Os05g0593200 (Os05g0593200 protein), Oryza sativa

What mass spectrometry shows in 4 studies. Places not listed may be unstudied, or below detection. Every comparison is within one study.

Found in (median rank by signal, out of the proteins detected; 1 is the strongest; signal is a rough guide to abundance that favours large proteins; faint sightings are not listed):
• leaf	no. 1600 of 6800 (2 studies, 710 to 2500)
• seedling	no. 2100 of 4200 (1 study)
• seed	no. 3900 of 6000 (1 study)